PUX5 (Plant UBX domain-containing protein 5), Arabidopsis thaliana

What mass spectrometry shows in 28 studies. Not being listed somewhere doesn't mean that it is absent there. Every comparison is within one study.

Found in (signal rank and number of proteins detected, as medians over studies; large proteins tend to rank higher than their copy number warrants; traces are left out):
* cell suspension culture — rank 490 of 4800 (1 study)
* mature pollen — rank 640 of 3700 (1 study)
* cultured cells — rank 890 of 3500 (3 studies, 530 to 1300)
* seedling — rank 2100 of 5600 (8 studies, middle half 1600 to 2800)
* dry seed — rank 1600 of 2800 (1 study)
* leaf epidermis — rank 1800 of 3700 (1 study)
* seed — rank 2100 of 4600 (2 studies, 950 to 3200)
* leaf epidermis (Arabidopsis thaliana with Fusarium graminearum) — rank 1900 of 3600 (1 study)
* whole plant — rank 2300 of 4900 (3 studies, 1300 to 2500)
* root — rank 3000 of 7600 (3 studies, 1800 to 4000)
* leaf — rank 2100 of 3500 (2 studies, 1600 to 2600)

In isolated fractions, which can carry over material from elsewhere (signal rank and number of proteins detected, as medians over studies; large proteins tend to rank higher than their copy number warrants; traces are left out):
* cell suspension culture, soluble fraction — rank 1000 of 6000 (1 study)
* seed, polysomes — rank 1500 of 5300 (1 study)
* seed, monosomes — rank 1800 of 6300 (1 study)

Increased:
* seeds of Arabidopsis thaliana accession Cvi-0 vs seeds of Arabidopsis thaliana accession Col-0; Cvi-0 vs Col-0, imbibed seeds, monosomal fraction: 2.2x (n=3)
* seeds of Arabidopsis thaliana accession Cvi-0 vs seeds of Arabidopsis thaliana accession Col-0; Cvi-0 vs Col-0, imbibed seeds, polysomal fraction: 3.5x (n=3)

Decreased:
* seeds of Arabidopsis thaliana accession Col-0; imbibed (48 h) vs freshly harvested seeds, polysomal fraction: 5.4x (n=3)
* whole seedlings of Arabidopsis thaliana Col-0 grown 3 days in the dark; 48 h white light vs 0 h (etiolated): 1.5x (n=3)
* whole seedlings of Arabidopsis thaliana Col-0 grown 3 days in the dark; 72 h white light vs 0 h (etiolated): 1.6x (n=3)
* whole seedlings of Arabidopsis thaliana Col-0 grown 3 days in the dark; 96 h white light vs 0 h (etiolated): 1.5x (n=3)
* Arabidopsis thaliana plants; carbon starvation vs control with carbon, in atg5 knockout: 1.6x (n=4)

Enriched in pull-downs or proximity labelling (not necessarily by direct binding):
* streptavidin-enriched biotinylated proteins from aerial parts of estradiol-induced transgenic Arabidopsis thaliana plants; MKK2-TurboID pull-down vs TurboID alone: 8.1x (n=3)

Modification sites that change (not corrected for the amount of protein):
* K279 ubiquitination (K-ε-GG) (Q7Y175): 10-day-old Arabidopsis thaliana seedlings; dexamethasone (10 µM, 6 h, VND7 induction) vs mock, in VND7-VP16-GR line: 2.2x higher (n=4)
* S144 phosphorylation (Q7Y175): Arabidopsis thaliana suspension cell cultures; phosphite vs phosphate-starved: 3.4x lower (n=3)
* S151 phosphorylation (Q7Y175): Arabidopsis thaliana suspension cell cultures; phosphite vs phosphate-starved: 2.9x lower (n=3)
* S153 phosphorylation (Q7Y175): Arabidopsis thaliana suspension cell cultures; phosphite vs phosphate-starved: 2.9x lower (n=3)